Title: Trypanosoma cruzi Tc00.1047053507715.10 (D-alanyl-glycyl endopeptidase-like protein, putative)

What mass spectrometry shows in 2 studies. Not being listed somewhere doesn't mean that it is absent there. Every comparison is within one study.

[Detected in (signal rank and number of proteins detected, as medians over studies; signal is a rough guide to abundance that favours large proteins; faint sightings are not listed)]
- epimastigotes  rank 280 of 7500 (1 study)
- trypomastigotes  rank 310 of 3400 (1 study)
- amastigotes  rank 850 of 4700 (1 study)
- cultured cells  rank 1300 of 1900 (1 study)

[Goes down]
- amastigote vs epimastigote stage — Trypanosoma cruzi CL Brener parasites — 4x (n=8)